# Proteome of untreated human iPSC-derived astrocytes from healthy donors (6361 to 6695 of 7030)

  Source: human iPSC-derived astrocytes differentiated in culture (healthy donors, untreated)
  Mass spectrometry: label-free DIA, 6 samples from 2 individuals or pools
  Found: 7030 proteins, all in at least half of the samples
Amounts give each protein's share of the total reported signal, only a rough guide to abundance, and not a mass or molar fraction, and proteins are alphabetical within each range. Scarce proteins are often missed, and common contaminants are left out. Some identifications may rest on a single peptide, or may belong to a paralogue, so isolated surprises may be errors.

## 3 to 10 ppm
  ABCA8 ABC-type organic anion transporter ABCA8
  ACP6 Lysophosphatidic acid phosphatase type 6
  ADCY6 Adenylate cyclase type 6
  ADGRL4 Adhesion G protein-coupled receptor L4
  AGTPBP1 Cytosolic carboxypeptidase 1
  AJUBA LIM domain-containing protein ajuba
  ALKBH1 Nucleic acid dioxygenase ALKBH1
  AMBRA1 Activating molecule in BECN1-regulated autophagy protein 1
  AMY1B/AMY1C/AMY1A Alpha-amylase 1B
  ANKRD35 Ankyrin repeat domain-containing protein 35
  AP1G2 AP-1 complex subunit gamma-like 2
  APBA1 Amyloid-beta A4 precursor protein-binding family A member 1
  APTX Aprataxin
  ARL4C ADP-ribosylation factor-like protein 4C
  ARMCX6 Protein ARMCX6
  ARRDC1 Arrestin domain-containing protein 1
  ARSK Arylsulfatase K
  ATF6 Cyclic AMP-dependent transcription factor ATF-6 alpha
  ATF6B Cyclic AMP-dependent transcription factor ATF-6 beta
  ATF7 Cyclic AMP-dependent transcription factor ATF-7
  ATG2A Autophagy-related protein 2 homolog A
  ATP11A Phospholipid-transporting ATPase IH
  ATP6V1G2 V-type proton ATPase subunit G 2
  B4GALT5 Beta-1,4-galactosyltransferase 5
  BAIAP2L1 BAR/IMD domain-containing adapter protein 2-like 1
  BLOC1S1 Biogenesis of lysosome-related organelles complex 1 subunit 1
  BLOC1S2 Biogenesis of lysosome-related organelles complex 1 subunit 2
  BLOC1S5 Biogenesis of lysosome-related organelles complex 1 subunit 5
  BLTP3B Bridge-like lipid transfer protein family member 3B
  BLZF1 Golgin-45
  BMPR1A Bone morphogenetic protein receptor type-1A
  BOK Bcl-2-related ovarian killer protein
  BRK1 Protein BRICK1
  BTN3A2 Butyrophilin subfamily 3 member A2
  C18orf32 UPF0729 protein C18orf32
  C1orf122 Uncharacterized protein C1orf122
  C1orf174 UPF0688 protein C1orf174
  C2CD2 C2 domain-containing protein 2
  C2orf76 UPF0538 protein C2orf76
  C5orf22 UPF0489 protein C5orf22
  CADPS Calcium-dependent secretion activator 1
  CALHM5 Calcium homeostasis modulator protein 5
  CAMKMT Calmodulin-lysine N-methyltransferase
  CAMSAP3 Calmodulin-regulated spectrin-associated protein 3
  CARMIL1 F-actin-uncapping protein LRRC16A
  CBLL1 E3 ubiquitin-protein ligase Hakai
  CCDC85C Coiled-coil domain-containing protein 85C
  CCDC91 Coiled-coil domain-containing protein 91
  CDC42SE2 CDC42 small effector protein 2
  CDK12 Cyclin-dependent kinase 12
  CEP76 Centrosomal protein of 76 kDa
  CFAP97 Cilia- and flagella-associated protein 97
  CHAF1A Chromatin assembly factor 1 subunit A
  CHCHD2P9/CHCHD2 Putative coiled-coil-helix-coiled-coil-helix domain-containing protein CHCHD2P9, mitochondrial
  CHCHD4 Mitochondrial intermembrane space import and assembly protein 40
  CHEK1 Serine/threonine-protein kinase Chk1
  CHEK2 Serine/threonine-protein kinase Chk2
  CHIC2 Cysteine-rich hydrophobic domain-containing protein 2
  CHMP4BP1/CHMP4B Putative charged multivesicular body protein 4B-like protein CHMP4BP1
  CHPT1 Cholinephosphotransferase 1
  CIAO2B Cytosolic iron-sulfur assembly component 2B
  CIBAR1 CBY1-interacting BAR domain-containing protein 1
  CKAP2 Cytoskeleton-associated protein 2
  CKMT1A Creatine kinase U-type, mitochondrial
  CLCN5 H(+)/Cl(-) exchange transporter 5
  CLP1 Polyribonucleotide 5'-hydroxyl-kinase Clp1
  CNOT4 CCR4-NOT transcription complex subunit 4
  COL14A1 Collagen alpha-1(XIV) chain
  COL21A1 Collagen alpha-1(XXI) chain
  COMMD5 COMM domain-containing protein 5
  COX11 Cytochrome c oxidase assembly protein COX11, mitochondrial
  CPEB4/CPEB2 Cytoplasmic polyadenylation element-binding protein 4
  CRACD Capping protein-inhibiting regulator of actin dynamics
  CSGALNACT2 Chondroitin sulfate N-acetylgalactosaminyltransferase 2
  CUEDC2 CUE domain-containing protein 2
  CWF19L2 CWF19-like protein 2
  D2HGDH D-2-hydroxyglutarate dehydrogenase, mitochondrial
  DCN/BGN Decorin
  DCUN1D4/DCUN1D5 DCN1-like protein 4
  DHX32 Putative pre-mRNA-splicing factor ATP-dependent RNA helicase DHX32
  DNAJB5 DnaJ homolog subfamily B member 5
  DPH1 2-(3-amino-3-carboxypropyl)histidine synthase subunit 1
  DPH2 2-(3-amino-3-carboxypropyl)histidine synthase subunit 2
  DSE Dermatan-sulfate epimerase
  DTNBP1 Dysbindin
  DTWD2 tRNA-uridine aminocarboxypropyltransferase 2
  DTX3 Probable E3 ubiquitin-protein ligase DTX3
  DYNC2LI1 Cytoplasmic dynein 2 light intermediate chain 1
  DYRK1B Dual specificity tyrosine-phosphorylation-regulated kinase 1B
  EFEMP1 EGF-containing fibulin-like extracellular matrix protein 1
  ELL RNA polymerase II elongation factor ELL
  EMSY BRCA2-interacting transcriptional repressor EMSY
  ERCC4 DNA repair endonuclease XPF
  ERRFI1 ERBB receptor feedback inhibitor 1
  ETNK1 Ethanolamine kinase 1
  EXOSC5 Exosome complex component RRP46
  EXT1 Exostosin-1
  EYA3 Protein phosphatase EYA3
  FAM120C Constitutive coactivator of PPAR-gamma-like protein 2
  FAM98C Protein FAM98C
  FCHSD2 F-BAR and double SH3 domains protein 2
  FOXC2 Forkhead box protein C2
  FOXP4 Forkhead box protein P4
  FUNDC1 FUN14 domain-containing protein 1
  GAB1 GRB2-associated-binding protein 1
  GGACT Gamma-glutamylaminecyclotransferase
  GGT2P Inactive glutathione hydrolase 2
  GLT8D2 Glycosyltransferase 8 domain-containing protein 2
  GMIP GEM-interacting protein
  GNAO1 Guanine nucleotide-binding protein G(o) subunit alpha
  GPATCH4 G patch domain-containing protein 4
  GPR108 Protein GPR108
  GPR137B Integral membrane protein GPR137B
  GPRIN1 G protein-regulated inducer of neurite outgrowth 1
  GTPBP2 GTP-binding protein 2
  HAUS5 HAUS augmin-like complex subunit 5
  HCFC2 Host cell factor 2
  HEPH Hephaestin
  HERC6 Probable E3 ubiquitin-protein ligase HERC6
  HIVEP2 Transcription factor HIVEP2
  HLA-E HLA class I histocompatibility antigen, alpha chain E
  HMCES Abasic site processing protein HMCES
  HMCN1 Hemicentin-1
  HMGN3 High mobility group nucleosome-binding domain-containing protein 3
  HSD17B14 L-fucose dehydrogenase
  IFT74 Intraflagellar transport protein 74 homolog
  IL4R Interleukin-4 receptor subunit alpha
  ING4 Inhibitor of growth protein 4
  ITFG2 KICSTOR complex protein ITFG2
  ITGB3 Integrin beta-3
  JADE2 E3 ubiquitin-protein ligase Jade-2
  JUN Transcription factor Jun
  KAT8 Histone acetyltransferase KAT8
  KBTBD4 Kelch repeat and BTB domain-containing protein 4
  KCTD3 BTB/POZ domain-containing protein KCTD3
  KCTD7 BTB/POZ domain-containing protein KCTD7
  KDM4B Lysine-specific demethylase 4B
  KDM5A Lysine-specific demethylase 5A
  KIF21B/KIF7/KIF21A Kinesin-like protein KIF21B
  KLHL26 Kelch-like protein 26
  KLHL36 Kelch-like protein 36
  KMT2A Histone-lysine N-methyltransferase 2A
  KSR1 Kinase suppressor of Ras 1
  LAMA3 Laminin subunit alpha-3
  LGR4 Leucine-rich repeat-containing G-protein coupled receptor 4
  LINC02872 Uncharacterized protein encoded by LINC02872
  LMBRD1 Lysosomal cobalamin transport escort protein LMBD1
  LOXL3 Lysyl oxidase homolog 3
  LOXL4 Lysyl oxidase homolog 4
  LRRC58 Leucine-rich repeat-containing protein 58
  LRRIQ1 Leucine-rich repeat- and IQ domain-containing protein 1
  LYRM4 LYR motif-containing protein 4
  MAP2K5 Dual specificity mitogen-activated protein kinase kinase 5
  MBNL1 Muscleblind-like protein 1
  MCTP1 Multiple C2 and transmembrane domain-containing protein 1
  MCUR1 Mitochondrial calcium uniporter regulator 1
  MED12 Mediator of RNA polymerase II transcription subunit 12
  MED18 Mediator of RNA polymerase II transcription subunit 18
  MED4 Mediator of RNA polymerase II transcription subunit 4
  MEF2D Myocyte-specific enhancer factor 2D
  MEX3A RNA-binding protein MEX3A
  MICB MHC class I polypeptide-related sequence B
  MICU3 Calcium uptake protein 3, mitochondrial
  MMADHC Cobalamin trafficking protein CblD
  MMP24OS Protein MMP24OS
  MOB3A MOB kinase activator 3A
  MOB3C MOB kinase activator 3C
  MRM1 rRNA methyltransferase 1, mitochondrial
  MRPL33 Large ribosomal subunit protein bL33m
  MRPL42 Large ribosomal subunit protein mL42
  MRPS18C Small ribosomal subunit protein bS18m
  MTARC2 Mitochondrial amidoxime reducing component 2
  MTFR1L Mitochondrial fission regulator 1-like
  MTO1 5-taurinomethyluridine-[tRNA] synthase subunit MTO1, mitochondrial
  MTSS1/MTSS2 Protein MTSS 1
  MYLK3/MYLK4/MYLK2 Myosin light chain kinase 3
  NAAA N-acylethanolamine-hydrolyzing acid amidase
  NCAPH Condensin complex subunit 2
  NCR3LG1 Natural cytotoxicity triggering receptor 3 ligand 1
  NDE1 Nuclear distribution protein nudE homolog 1
  NDN Necdin
  NDST1 Bifunctional heparan sulfate N-deacetylase/N-sulfotransferase 1
  NDUFA3 NADH dehydrogenase [ubiquinone] 1 alpha subcomplex subunit 3
  NEIL2 Endonuclease 8-like 2
  NHSL2 NHS-like protein 2
  NMES1 Normal mucosa of esophagus-specific gene 1 protein
  NOCT Nocturnin
  NT5C3B 7-methylguanosine phosphate-specific 5'-nucleotidase
  PAN3 PAN2-PAN3 deadenylation complex subunit PAN3
  PDE4D 3',5'-cyclic-AMP phosphodiesterase 4D
  PDK3 [Pyruvate dehydrogenase (acetyl-transferring)] kinase isozyme 3, mitochondrial
  PEX1 Peroxisomal ATPase PEX1
  PFDN1 Prefoldin subunit 1
  PGAP1 GPI inositol-deacylase
  PGM5 Phosphoglucomutase-like protein 5
  PHETA1 Sesquipedalian-1
  PHLDA3 Pleckstrin homology-like domain family A member 3
  PIAS1 E3 SUMO-protein ligase PIAS1
  PIAS3 E3 SUMO-protein ligase PIAS3
  PJA1 E3 ubiquitin-protein ligase Praja-1
  PLEKHA4 Pleckstrin homology domain-containing family A member 4
  POLA1 DNA polymerase alpha catalytic subunit
  POLG2 DNA polymerase subunit gamma-2
  POLR3D DNA-directed RNA polymerase III subunit RPC4
  POTEKP Putative beta-actin-like protein 3
  PRPF18 Pre-mRNA-splicing factor 18
  PSMG4 Proteasome assembly chaperone 4
  PTAR1 Protein prenyltransferase alpha subunit repeat-containing protein 1
  PTPMT1 Phosphatidylglycerophosphatase and protein-tyrosine phosphatase 1
  PTRH1 Peptidyl-tRNA hydrolase
  R3HDM1 R3H domain-containing protein 1
  RAB28 Ras-related protein Rab-28
  RASAL2 Ras GTPase-activating protein nGAP
  RCAN1 Calcipressin-1
  RDH10 Retinol dehydrogenase 10
  RGS10 Regulator of G-protein signaling 10
  RIMOC1 RAB7A-interacting MON1-CCZ1 complex subunit 1
  RIN3 Ras and Rab interactor 3
  RLIM E3 ubiquitin-protein ligase RLIM
  RNASEH1 Ribonuclease H1
  RNASET2 Ribonuclease T2
  RNF10 E3 ubiquitin-protein ligase RNF10
  RNF113A E3 ubiquitin-protein ligase RNF113A
  RNF34 E3 ubiquitin-protein ligase RNF34
  RPP25L Ribonuclease P protein subunit p25-like protein
  RPS6KA1 Ribosomal protein S6 kinase alpha-1
  RRP36 Ribosomal RNA processing protein 36 homolog
  RSBN1L Lysine-specific demethylase RSBN1L
  RTKN Rhotekin
  RTP4 Receptor-transporting protein 4
  RYBP RING1 and YY1-binding protein
  SAV1 Protein salvador homolog 1
  SCAI Protein SCAI
  SCARA3 Scavenger receptor class A member 3
  SCN7A Sodium channel protein type 7 subunit alpha
  SDE2 Splicing regulator SDE2
  SECTM1 Secreted and transmembrane protein 1
  SENP1 Sentrin-specific protease 1
  SERINC5 Serine incorporator 5
  SETD2 Histone-lysine N-methyltransferase SETD2
  SFRP1 Secreted frizzled-related protein 1
  SFT2D3 Vesicle transport protein SFT2C
  SGCB Beta-sarcoglycan
  SGMS2 Phosphatidylcholine:ceramide cholinephosphotransferase 2
  SH3BGRL2 SH3 domain-binding glutamic acid-rich-like protein 2
  SHKBP1 SH3KBP1-binding protein 1
  SLC19A1 Reduced folate transporter
  SLC25A51 Mitochondrial nicotinamide adenine dinucleotide transporter SLC25A51
  SLC2A12 Solute carrier family 2, facilitated glucose transporter member 12
  SLC35C1 GDP-fucose transporter 1
  SLC35E3 Solute carrier family 35 member E3
  SLC35F5 Solute carrier family 35 member F5
  SLC45A1 Proton-associated sugar transporter A
  SLC6A6 Sodium- and chloride-dependent taurine transporter
  SMC5 Structural maintenance of chromosomes protein 5
  SMG5 Nonsense-mediated mRNA decay factor SMG5
  SNX14 Sorting nexin-14
  SNX24 Sorting nexin-24
  SNX29 Sorting nexin-29
  SP1 Transcription factor Sp1
  SPHK2 Sphingosine kinase 2
  ST3GAL1 CMP-N-acetylneuraminate-beta-galactosamide-alpha-2,3-sialyltransferase 1
  STIM2 Stromal interaction molecule 2
  STK17B Serine/threonine-protein kinase 17B
  STOML1 Stomatin-like protein 1
  STXBP4 Syntaxin-binding protein 4
  SUDS3 Sin3 histone deacetylase corepressor complex component SDS3
  SULT1A3/SULT1A4/SULT1A1/… Sulfotransferase 1A3
  SUPT7L STAGA complex 65 subunit gamma
  SUSD6 Sushi domain-containing protein 6
  SYN1 Synapsin-1
  SYNGR3 Synaptogyrin-3
  SZRD1 SUZ RNA-binding domain-containing
  SZT2 KICSTOR complex protein SZT2
  TCF20 Transcription factor 20
  TDP1 Tyrosyl-DNA phosphodiesterase 1
  TENT4B Terminal nucleotidyltransferase 4B
  THBS2 Thrombospondin-2
  TIMM10 Mitochondrial import inner membrane translocase subunit Tim10
  TIMM17A Mitochondrial import inner membrane translocase subunit Tim17-A
  TLCD3A TLC domain-containing protein 3A
  TLR3 Toll-like receptor 3
  TMCC1 Transmembrane and coiled-coil domains protein 1
  TMEM100 Transmembrane protein 100
  TMEM120A Transmembrane protein 120A
  TMEM147 BOS complex subunit TMEM147
  TMEM201 Transmembrane protein 201
  TMEM41A Transmembrane protein 41A
  TMEM50A Transmembrane protein 50A
  TPRKB EKC/KEOPS complex subunit TPRKB
  TPST2 Protein-tyrosine sulfotransferase 2
  TRIM13 E3 ubiquitin-protein ligase TRIM13
  TRIT1 tRNA dimethylallyltransferase
  TRMU Mitochondrial tRNA-specific 2-thiouridylase 1
  TRNAU1AP tRNA selenocysteine 1-associated protein 1
  TRPM4 Transient receptor potential cation channel subfamily M member 4
  TSEN34 tRNA-splicing endonuclease subunit Sen34
  TSPYL1 Testis-specific Y-encoded-like protein 1
  TSR3 18S rRNA aminocarboxypropyltransferase
  TTC21B Tetratricopeptide repeat protein 21B
  TYW3 tRNA wybutosine-synthesizing protein 3 homolog
  UBE2E2 Ubiquitin-conjugating enzyme E2 E2
  UBE2J2 Ubiquitin-conjugating enzyme E2 J2
  UBE3B Ubiquitin-protein ligase E3B
  UBN1 Ubinuclein-1
  UBXN8 UBX domain-containing protein 8
  ULBP3 UL16-binding protein 3
  UPF3A Regulator of nonsense transcripts 3A
  UQCC4 Ubiquinol-cytochrome c reductase complex assembly factor 4
  USP12 Ubiquitin carboxyl-terminal hydrolase 12
  USP36 Ubiquitin carboxyl-terminal hydrolase 36
  VANGL2 Vang-like protein 2
  VARS2 Valine--tRNA ligase, mitochondrial
  VMA12 Vacuolar ATPase assembly protein VMA12
  VPS37B Vacuolar protein sorting-associated protein 37B
  WDR54 WD repeat-containing protein 54
  WDSUB1 WD repeat, SAM and U-box domain-containing protein 1
  WRAP73 WD repeat-containing protein WRAP73
  WWP2 NEDD4-like E3 ubiquitin-protein ligase WWP2
  XYLB Xylulose kinase
  YBEY Endoribonuclease YbeY
  YEATS4 YEATS domain-containing protein 4
  ZEB2 Zinc finger E-box-binding homeobox 2
  ZFC3H1 Zinc finger C3H1 domain-containing protein
  ZFP62/ZNF229 Zinc finger protein 62 homolog
  ZFYVE27 Protrudin
  ZHX1 Zinc fingers and homeoboxes protein 1
  ZHX2 Zinc fingers and homeoboxes protein 2
  ZNF22 Zinc finger protein 22
  ZNF24 Zinc finger protein 24
  ZNF451 E3 SUMO-protein ligase ZNF451
  ZNF462 Zinc finger protein 462
  ZNF521 Zinc finger protein 521
  ZNF629 Zinc finger protein 629
  ZNF800 Zinc finger protein 800